# PE 22:0_18:1

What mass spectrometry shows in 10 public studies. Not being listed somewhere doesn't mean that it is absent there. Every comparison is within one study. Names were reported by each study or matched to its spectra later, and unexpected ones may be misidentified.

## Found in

whole body (Haemonchus contortus): 1 study
HEK293 cells (Homo sapiens): 1 study
K562 cells (Homo sapiens): 1 study
blood plasma (Homo sapiens): 1 study
A549 cells (Homo sapiens): 1 study
A549 cells (Homo sapiens with Rickettsia parkeri): 1 study
HCT116 spheroids (Homo sapiens): 1 study
HT-29 spheroids (Homo sapiens): 1 study
MCF-7 cells (Homo sapiens): 1 study
T-47D cells (Homo sapiens): 1 study
liver (Macaca fascicularis): 1 study
blood serum (Macaca fascicularis): 1 study
hepatic portal vein serum (Macaca fascicularis): 1 study
adrenal gland (Mus musculus): 1 study
brain (Mus musculus): 1 study
brown adipose tissue (Mus musculus): 1 study
ear skin (Mus musculus): 1 study
skeletal muscle (Mus musculus): 1 study
cerebral cortex (Mus musculus): 1 study
cerebellum (Mus musculus): 1 study
hippocampus (Mus musculus): 1 study
hypothalamus (Mus musculus): 1 study
medulla (Mus musculus): 1 study
midbrain (Mus musculus): 1 study
olfactory bulb (Mus musculus): 1 study
pons (Mus musculus): 1 study
thalamus (Mus musculus): 1 study
basal ganglia (Mus musculus): 1 study
lung airways (Mus musculus): 1 study

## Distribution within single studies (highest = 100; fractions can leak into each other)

Mus musculus: medulla 100, pons 85, thalamus 58, cerebellum 52, down to olfactory bulb 17

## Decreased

giredestrant (7 days) vs DMSO, in human MCF-7 breast cancer cells: 1.8× (n=4)
giredestrant (14 days) vs DMSO, in human MCF-7 breast cancer cells: 2× (n=4)
giredestrant (1 nM, 7 days) vs DMSO, in human MCF-7 breast cancer cells: 1.8× (n=4)
giredestrant plus palbociclib (7 days) vs DMSO, in human MCF-7 breast cancer cells: 2.3× (n=4)

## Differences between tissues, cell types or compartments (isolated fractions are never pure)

cerebellum vs cerebral cortex, in brain regions of 92-week-old wild-type C57BL/6N mice: 1.7× higher (n=16)